Protein content of sciatic nerve from 4-week-old male C57BL/6J mice [1-238 of 7160]

Whole sciatic nerves were taken from adolescent male C57BL/6J mice, rinsed and lysed, without enriching for myelin or membranes. The sciatic nerve is made up of sensory and motor axons ensheathed by Schwann cells, many of them myelinating, and held in connective tissue with blood vessels. Proteins were measured by label-free data-independent acquisition.

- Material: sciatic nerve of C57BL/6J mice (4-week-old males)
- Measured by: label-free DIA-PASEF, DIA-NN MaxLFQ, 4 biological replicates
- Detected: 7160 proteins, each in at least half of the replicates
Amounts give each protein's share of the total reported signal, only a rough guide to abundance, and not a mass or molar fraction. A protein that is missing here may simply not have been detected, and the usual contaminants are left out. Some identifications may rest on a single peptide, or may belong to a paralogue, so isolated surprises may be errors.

rank,gene name,accession,protein,share (%)
1,Ina/Nefl/Nefm,P46660,Alpha-internexin,1.2
2,Tuba1c/Tuba3a/Tuba4a/…,P68373,Tubulin alpha-1C chain,1
3,H2ac21,Q64522,Histone H2A type 2-B,1
4,Alb,P07724,Albumin,0.99
5,Nefl,P08551,Neurofilament light polypeptide,0.95
6,H4c1,P62806,Histone H4,0.82
7,Mpz,P27573,Myelin protein P0,0.8
8,Col1a2,Q01149,Collagen alpha-2(I) chain,0.71
9,Pmp2,P24526,Myelin P2 protein,0.65
10,Ywhaz,P63101,14-3-3 protein zeta/delta,0.65
11,Serpina1b/Serpina1c/Serpina1d,P22599,Alpha-1-antitrypsin 1-2,0.64
12,H2bc12/H2bc4/H2bc7/…,Q8CGP1,Histone H2B type 1-K,0.6
13,Tubb3/Tubb4a/Tubb4b/…,Q9ERD7,Tubulin beta-3 chain,0.58
14,Nefm,P08553,Neurofilament medium polypeptide,0.57
15,Calm1/Calm2/Calm3/…,P0DP26,Calmodulin-1,0.57
16,Eef1a1/Eef1a2,P10126,Elongation factor 1-alpha 1,0.56
17,Prx,O55103,Periaxin,0.55
18,Tubb2a/Tubb2b/Tubb3/…,Q7TMM9,Tubulin beta-2A chain,0.55
19,Vim,P20152,Vimentin,0.54
20,Mbp,P04370,Myelin basic protein,0.53
21,Actb/Actg1,P60710,"Actin, cytoplasmic 1",0.53
22,Tubb4a/Tubb4b,Q9D6F9,Tubulin beta-4A chain,0.51
23,Prph,P15331,Peripherin,0.51
24,Apoa1,Q00623,Apolipoprotein A-I,0.5
25,H2ac11/H2ac12/H2ac13/…,C0HKE5,Histone H2A type 1-G,0.5
26,Cnp,P16330,"2',3'-cyclic-nucleotide 3'-phosphodiesterase",0.49
27,Ogn,Q62000,Mimecan,0.47
28,Tubb5,P99024,Tubulin beta-5 chain,0.46
29,H1-2/H1-3/H1-4/…,P15864,Histone H1.2,0.45
30,Ckb,Q04447,Creatine kinase B-type,0.45
31,Anxa2,P07356,Annexin A2,0.44
32,Tubb1/Tubb2a/Tubb2b/…,A2AQ07,Tubulin beta-1 chain,0.44
33,Pkm,P52480,Pyruvate kinase PKM,0.43
34,Ppia,P17742,Peptidyl-prolyl cis-trans isomerase A,0.43
35,Col1a1,P11087,Collagen alpha-1(I) chain,0.41
36,Uchl1,Q9R0P9,Ubiquitin carboxyl-terminal hydrolase isozyme L1,0.41
37,H3c2,P84228,Histone H3.2,0.4
38,Nefh,P19246,Neurofilament heavy polypeptide,0.39
39,Dpysl2,O08553,Dihydropyrimidinase-related protein 2,0.38
40,Col6a1,Q04857,Collagen alpha-1(VI) chain,0.37
41,Dcn,P28654,Decorin,0.37
42,Hspa1l/Hspa2/Hspa5/…,P16627,Heat shock 70 kDa protein 1-like,0.36
43,Hspa8,P63017,Heat shock cognate 71 kDa protein,0.36
44,Sncg,Q9Z0F7,Gamma-synuclein,0.35
45,Des/Vim,P31001,Desmin,0.35
46,Anxa5,P48036,Annexin A5,0.33
47,Tf,Q921I1,Serotransferrin,0.33
48,Aldoa,P05064,Fructose-bisphosphate aldolase A,0.33
49,Hsp90aa1/Hsp90ab1,P07901,Heat shock protein HSP 90-alpha,0.32
50,Rps27a,P62983,Ubiquitin-ribosomal protein eS31 fusion protein,0.32
51,Lum,P51885,Lumican,0.32
52,Pklr/Pkm,P53657,Pyruvate kinase PKLR,0.31
53,H1-4,P43274,Histone H1.4,0.31
54,Gapdh,P16858,Glyceraldehyde-3-phosphate dehydrogenase,0.31
55,Eno1/Eno2/Eno3,P17182,Alpha-enolase,0.29
56,Ldhb,P16125,L-lactate dehydrogenase B chain,0.29
57,Hspa2/Hspa8,P17156,Heat shock-related 70 kDa protein 2,0.29
58,Sfn/Ywhab/Ywhae/…,O70456,14-3-3 protein sigma,0.28
59,Atp1b1,P14094,Sodium/potassium-transporting ATPase subunit beta-1,0.28
60,Ca3,P16015,Carbonic anhydrase 3,0.28
61,Pebp1,P70296,Phosphatidylethanolamine-binding protein 1,0.27
62,Gsn,P13020,Gelsolin,0.27
63,Ywhag,P61982,14-3-3 protein gamma,0.27
64,Hsp90ab1,P11499,Heat shock protein HSP 90-beta,0.27
65,Fabp4,P04117,"Fatty acid-binding protein, adipocyte",0.27
66,Mdh1,P14152,"Malate dehydrogenase, cytoplasmic",0.27
67,Ldha,P06151,L-lactate dehydrogenase A chain,0.27
68,Atp1a1,Q8VDN2,Sodium/potassium-transporting ATPase subunit alpha-1,0.26
69,Prdx1,P35700,Peroxiredoxin-1,0.25
70,Fkbp1a,P26883,Peptidyl-prolyl cis-trans isomerase FKBP1A,0.25
71,Nup85,Q8R480,Nuclear pore complex protein Nup85,0.25
72,Slc25a4/Slc25a5,P48962,ADP/ATP translocase 1,0.25
73,Sod1,P08228,Superoxide dismutase [Cu-Zn],0.25
74,Acta1/Acta2/Actc1/…,P68134,"Actin, alpha skeletal muscle",0.24
75,Tkt,P40142,Transketolase,0.23
76,Nme1/Nme2,P15532,Nucleoside diphosphate kinase A,0.23
77,Crmp1/Dpysl2/Dpysl3,P97427,Dihydropyrimidinase-related protein 1,0.23
78,Rac1/Rac2/Rac3,P63001,Ras-related C3 botulinum toxin substrate 1,0.22
79,Arhgdia,Q99PT1,Rho GDP-dissociation inhibitor 1,0.22
80,Lgals1,P16045,Galectin-1,0.22
81,Serpina1c,Q00896,Alpha-1-antitrypsin 1-3,0.22
82,Atp5f1b,P56480,"ATP synthase F(1) complex catalytic subunit beta, mitochondrial",0.21
83,Gdi1/Gdi2,P50396,Rab GDP dissociation inhibitor alpha,0.21
84,Atp5f1a,Q03265,"ATP synthase F(1) complex subunit alpha, mitochondrial",0.21
85,Tubb4b,P68372,Tubulin beta-4B chain,0.2
86,Gnai1/Gnai2/Gnai3/…,B2RSH2,Guanine nucleotide-binding protein G(i) subunit alpha-1,0.2
87,Gnb1/Gnb2/Gnb3/…,P62874,Guanine nucleotide-binding protein G(I)/G(S)/G(T) subunit beta-1,0.2
88,Prdx4,O08807,Peroxiredoxin-4,0.2
89,Actg1,P63260,"Actin, cytoplasmic 2",0.2
90,Lamc1,P02468,Laminin subunit gamma-1,0.19
91,Map4,P27546,Microtubule-associated protein 4,0.19
92,Vat1l,Q80TB8,Synaptic vesicle membrane protein VAT-1 homolog-like,0.19
93,H1-5,P43276,Histone H1.5,0.19
94,S100a6,P14069,Protein S100-A6,0.19
95,Hspg2,Q05793,Basement membrane-specific heparan sulfate proteoglycan core protein,0.19
96,Pdia3,P27773,Protein disulfide-isomerase A3,0.19
97,Cyb5r3,Q9DCN2,NADH-cytochrome b5 reductase 3,0.19
98,Serpina3c/Serpina3k/Serpina3m/…,P29621,Serine protease inhibitor A3C,0.19
99,Txn,P10639,Thioredoxin,0.19
100,Cd9,P40240,CD9 antigen,0.18
101,Pvalb,P32848,Parvalbumin alpha,0.18
102,Msn/Rdx,P26041,Moesin,0.18
103,Nid1,P10493,Nidogen-1,0.18
104,Lamb1,P02469,Laminin subunit beta-1,0.18
105,Rhoa/Rhoc,Q9QUI0,Transforming protein RhoA,0.18
106,Prdx2,Q61171,Peroxiredoxin-2,0.18
107,Atp12a/Atp1a2/Atp1a3/…,Q9Z1W8,Potassium-transporting ATPase alpha chain 2,0.18
108,Cav1,P49817,Caveolin-1,0.18
109,Col6a2,Q02788,Collagen alpha-2(VI) chain,0.17
110,Tuba4a,P68368,Tubulin alpha-4A chain,0.17
111,Epb41l2,O70318,Band 4.1-like protein 2,0.17
112,Cavin1,O54724,Caveolae-associated protein 1,0.16
113,Cadm4,Q8R464,Cell adhesion molecule 4,0.16
114,Ttr,P07309,Transthyretin,0.16
115,Ptms,Q9D0J8,Parathymosin,0.16
116,Ywhab/Ywhag,Q9CQV8,14-3-3 protein beta/alpha,0.16
117,Cryab,P23927,Alpha-crystallin B chain,0.16
118,Ptma,P26350,Prothymosin alpha,0.15
119,Ywhae,P62259,14-3-3 protein epsilon,0.15
120,Hspa5,P20029,Endoplasmic reticulum chaperone BiP,0.15
121,Pgam1,Q9DBJ1,Phosphoglycerate mutase 1,0.15
122,H1-1/H1-2/H1-3/…,P43275,Histone H1.1,0.15
123,Lmna,P48678,Prelamin-A/C,0.15
124,Arf2,Q8BSL7,ADP-ribosylation factor 2,0.15
125,Tppp3,Q9CRB6,Tubulin polymerization-promoting protein family member 3,0.15
126,Tpm1/Tpm2/Tpm3,P58771,Tropomyosin alpha-1 chain,0.15
127,Tubb2b,Q9CWF2,Tubulin beta-2B chain,0.15
128,Mdh2,P08249,"Malate dehydrogenase, mitochondrial",0.15
129,Bcas1,Q80YN3,Breast carcinoma-amplified sequence 1 homolog,0.14
130,Ndrg1,Q62433,Protein NDRG1,0.14
131,Pgk1,P09411,Phosphoglycerate kinase 1,0.14
132,Hmgcs1,Q8JZK9,"Hydroxymethylglutaryl-CoA synthase, cytoplasmic",0.14
133,Gstm1/Gstm2/Gstm4/…,P10649,Glutathione S-transferase Mu 1,0.14
134,Eef2/Eftud2,P58252,Elongation factor 2,0.14
135,Serpina3k/Serpina3m,P07759,Serine protease inhibitor A3K,0.14
136,Sptan1,P16546,"Spectrin alpha chain, non-erythrocytic 1",0.14
137,Hpx,Q91X72,Hemopexin,0.14
138,Anxa6,P14824,Annexin A6,0.14
139,Myh6/Myh7,Q02566,Myosin-6,0.14
140,Stmn1/Stmn2,P54227,Stathmin,0.13
141,Prelp,Q9JK53,Prolargin,0.13
142,Lamb2,Q61292,Laminin subunit beta-2,0.13
143,Slc25a3,Q8VEM8,Solute carrier family 25 member 3,0.13
144,Ahcy,P50247,Adenosylhomocysteinase,0.13
145,Vat1,Q62465,Synaptic vesicle membrane protein VAT-1 homolog,0.13
146,Serpina1d,Q00897,Alpha-1-antitrypsin 1-4,0.13
147,Lama4,P97927,Laminin subunit alpha-4,0.13
148,Lama2,Q60675,Laminin subunit alpha-2,0.13
149,Hint1,P70349,Adenosine 5'-monophosphoramidase HINT1,0.12
150,Dpysl3,Q62188,Dihydropyrimidinase-related protein 3,0.12
151,Col5a1,O88207,Collagen alpha-1(V) chain,0.12
152,Sptbn1,Q62261,"Spectrin beta chain, non-erythrocytic 1",0.12
153,Gnai2,P08752,Guanine nucleotide-binding protein G(i) subunit alpha-2,0.12
154,Fscn1,Q61553,Fascin,0.12
155,Ces1c,P23953,Carboxylesterase 1C,0.12
156,Col15a1,O35206,Collagen alpha-1(XV) chain,0.12
157,H1-3,P43277,Histone H1.3,0.12
158,Serpinh1,P19324,Serpin H1,0.12
159,Ckm,P07310,Creatine kinase M-type,0.11
160,Mtco2,P00405,Cytochrome c oxidase subunit 2,0.11
161,Rap1a/Rap1b,P62835,Ras-related protein Rap-1A,0.11
162,Dpt,Q9QZZ6,Dermatopontin,0.11
163,H1-0,P10922,Histone H1.0,0.11
164,Tpi1,P17751,Triosephosphate isomerase,0.11
165,Vdac2,Q60930,Non-selective voltage-gated ion channel VDAC2,0.11
166,Ddah1,Q9CWS0,"N(G),N(G)-dimethylarginine dimethylaminohydrolase 1",0.11
167,Fasn,P19096,Fatty acid synthase,0.11
168,Atp1a2/Atp1a3,Q6PIE5,Sodium/potassium-transporting ATPase subunit alpha-2,0.11
169,Cfl1,P18760,Cofilin-1,0.1
170,P4hb,P09103,Protein disulfide-isomerase,0.1
171,Fgg,Q8VCM7,Fibrinogen gamma chain,0.1
172,Ca2,P00920,Carbonic anhydrase 2,0.1
173,Gpd1,P13707,"Glycerol-3-phosphate dehydrogenase [NAD(+)], cytoplasmic",0.1
174,Hsp90b1,P08113,Endoplasmin,0.1
175,Rps8,P62242,Small ribosomal subunit protein eS8,0.1
176,Col14a1,Q80X19,Collagen alpha-1(XIV) chain,0.1
177,Fbn1,Q61554,Fibrillin-1,0.099
178,Cs,Q9CZU6,"Citrate synthase, mitochondrial",0.099
179,Gmfb/Gmfg,Q9CQI3,Glia maturation factor beta,0.098
180,Ppib,P24369,Peptidyl-prolyl cis-trans isomerase B,0.095
181,Cltc,Q68FD5,Clathrin heavy chain 1,0.093
182,Ywhah,P68510,14-3-3 protein eta,0.093
183,Plec,Q9QXS1,Plectin,0.092
184,Aldh2,P47738,"Aldehyde dehydrogenase, mitochondrial",0.092
185,Postn,Q62009,Periostin,0.091
186,Capg,P24452,Macrophage-capping protein,0.091
187,Hnrnpa2b1,O88569,Heterogeneous nuclear ribonucleoproteins A2/B1,0.091
188,Hnrnpa3,Q8BG05,Heterogeneous nuclear ribonucleoprotein A3,0.091
189,Myl6,Q60605,Myosin light polypeptide 6,0.09
190,Akr1b1,P45376,Aldo-keto reductase family 1 member B1,0.09
191,Map1b,P14873,Microtubule-associated protein 1B,0.088
192,Capns1,O88456,Calpain small subunit 1,0.088
193,Ahsg,P29699,Alpha-2-HS-glycoprotein,0.086
194,Bsg,P18572,Basigin,0.085
195,Rtn4,Q99P72,Reticulon-4,0.085
196,Mag,P20917,Myelin-associated glycoprotein,0.085
197,Acly,Q91V92,ATP-citrate synthase,0.083
198,Gpi,P06745,Glucose-6-phosphate isomerase,0.083
199,Slc25a5,P51881,ADP/ATP translocase 2,0.083
200,Itga6,Q61739,Integrin alpha-6,0.082
201,Map1lc3a/Map1lc3b,Q91VR7,Microtubule-associated protein 1 light chain 3 alpha,0.081
202,Epb41l3,Q9WV92,Band 4.1-like protein 3,0.08
203,Abcb6,Q9DC29,ATP-binding cassette sub-family B member 6,0.08
204,Lcp1/Pls3,Q61233,Plastin-2,0.08
205,Rab1b,Q9D1G1,Ras-related protein Rab-1B,0.08
206,Pfn1,P62962,Profilin-1,0.079
207,Map1a/Map1b,Q9QYR6,Microtubule-associated protein 1A,0.079
208,Plp1,P60202,Myelin proteolipid protein,0.079
209,Itgb4,A2A863,Integrin beta-4,0.078
210,Nid2,O88322,Nidogen-2,0.078
211,Brd3/Brd4,Q8K2F0,Bromodomain-containing protein 3,0.078
212,Calu,O35887,Calumenin,0.078
213,Park7,Q99LX0,Parkinson disease protein 7 homolog,0.078
214,Mapk3,Q63844,Mitogen-activated protein kinase 3,0.077
215,Myl12b/Myl9,Q3THE2,Myosin regulatory light chain 12B,0.077
216,Rab1A,Rab1A,,0.077
217,Ezr/Msn/Rdx,P26040,Ezrin,0.076
218,Calr,P14211,Calreticulin,0.076
219,Mapk1/Mapk3,P63085,Mitogen-activated protein kinase 1,0.075
220,Rab10/Rab13/Rab15/…,P61027,Ras-related protein Rab-10,0.075
221,Mug1,P28665,Murinoglobulin-1,0.074
222,Ran,P62827,GTP-binding nuclear protein Ran,0.074
223,Myh9,Q8VDD5,Myosin-9,0.074
224,Entpd2,O55026,Ectonucleoside triphosphate diphosphohydrolase 2,0.074
225,Taldo1,Q93092,Transaldolase,0.073
226,Fga,E9PV24,Fibrinogen alpha chain,0.073
227,Rps25,P62852,Small ribosomal subunit protein eS25,0.073
228,Fgb,Q8K0E8,Fibrinogen beta chain,0.073
229,Septin7,O55131,Septin-7,0.073
230,Bgn,P28653,Biglycan,0.072
231,Phgdh,Q61753,D-3-phosphoglycerate dehydrogenase,0.072
232,Aspn,Q99MQ4,Asporin,0.072
233,Rab11b,P46638,Ras-related protein Rab-11B,0.072
234,C3,P01027,Complement C3,0.072
235,Arl8a/Arl8b,Q8VEH3,ADP-ribosylation factor-like protein 8A,0.071
236,Rap1gds1,E9Q912,Rap1 GTPase-GDP dissociation stimulator 1,0.071
237,Gna11/Gna14/Gnaq,P21278,Guanine nucleotide-binding protein subunit alpha-11,0.071
238,Eno2,P17183,Gamma-enolase,0.071

Axonal cytoskeleton proteins (neurofilaments, alpha-internexin, peripherin, tubulins) and peripheral myelin proteins (myelin protein P0, P2 protein, periaxin, myelin basic protein, CNP) are among the most abundant. Blood proteins, including albumin, alpha-1-antitrypsin, apolipoprotein A-I and transferrin, also rank high because the nerve is vascularized. Collagens, decorin and mimecan reflect the connective tissue sheaths.